# Partner of xrn-2 protein 1 (paxt-1), Caenorhabditis elegans [Q21738]

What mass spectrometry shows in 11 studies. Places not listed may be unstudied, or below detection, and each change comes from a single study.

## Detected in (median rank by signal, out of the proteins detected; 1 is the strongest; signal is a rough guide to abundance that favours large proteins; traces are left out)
young adult; #2100 of 5200 (2 studies, 2000 to 2200)
whole animal; #2800 of 5000 (3 studies, 2300 to 3100)
whole body; #2900 of 5200 (3 studies, 2000 to 3600)
whole organism; #2900 of 4500 (2 studies, 2200 to 3500)
L4 larva; #3900 of 6000 (1 study)

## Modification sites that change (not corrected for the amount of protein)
S115 phosphorylation (Q21738): daf-15 knockdown vs control [L1 larvae of Caenorhabditis elegans]: 2.3x higher (n=10)
S117 phosphorylation (Q21738): daf-15 knockdown vs control [L1 larvae of Caenorhabditis elegans]: 2.3x higher (n=10)